GBA3, Glucosylceramidase beta 3 in Equus caballus

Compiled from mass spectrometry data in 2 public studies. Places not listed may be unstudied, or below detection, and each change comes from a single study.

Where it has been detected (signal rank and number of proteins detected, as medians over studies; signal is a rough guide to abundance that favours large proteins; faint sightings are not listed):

left ventricle [rank 820 of 2700 (1 study)]
left atrium [rank 1200 of 2800 (2 studies, 1000 to 1400)]
right atrium [rank 1300 of 3000 (1 study)]